## Ataxin 2 like (ATXN2L) in Macaca fascicularis

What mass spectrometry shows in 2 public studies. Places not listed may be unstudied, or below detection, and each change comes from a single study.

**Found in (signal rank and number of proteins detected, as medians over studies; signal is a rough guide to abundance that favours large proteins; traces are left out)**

* cerebral cortex	no. 1800 of 5300 (1 study)
* spinal cord	no. 3400 of 5200 (1 study)

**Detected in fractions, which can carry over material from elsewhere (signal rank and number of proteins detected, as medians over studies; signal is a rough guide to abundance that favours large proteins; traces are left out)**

* cerebral cortex, synaptosomes	no. 1700 of 7900 (1 study)